**SLC16A1 (Monocarboxylate transporter 1) in Macaca fascicularis [G7NW70]**

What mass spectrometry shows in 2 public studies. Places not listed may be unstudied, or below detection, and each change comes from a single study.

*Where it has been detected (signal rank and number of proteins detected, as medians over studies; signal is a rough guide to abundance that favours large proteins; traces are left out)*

sperm: #470 of 1500 (1 study)
spinal cord: #1900 of 5200 (1 study)
cerebral cortex: #2700 of 5300 (1 study)